**Glutathione S-transferase LANCL1 (LANCL1) in Equus caballus [A0A9L0RH61]**

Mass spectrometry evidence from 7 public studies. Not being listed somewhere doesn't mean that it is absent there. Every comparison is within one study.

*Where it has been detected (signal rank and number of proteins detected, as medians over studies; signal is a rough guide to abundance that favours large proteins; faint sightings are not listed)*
articular cartilage	no. 940 of 3000 (1 study)
left atrium	no. 980 of 3100 (3 studies, 510 to 3100)
deep digital flexor tendon	no. 1200 of 3900 (1 study)
superficial digital flexor tendon	no. 1400 of 4600 (1 study)
common digital extensor tendon	no. 1400 of 3800 (1 study)
endometrium	no. 1000 of 2000 (1 study)
myofibroblasts	no. 1500 of 3200 (1 study)
right atrium	no. 1700 of 3900 (2 studies, 970 to 2500)
left ventricle	no. 1800 of 3600 (2 studies, 800 to 2800)
right ventricle	no. 2900 of 4600 (1 study)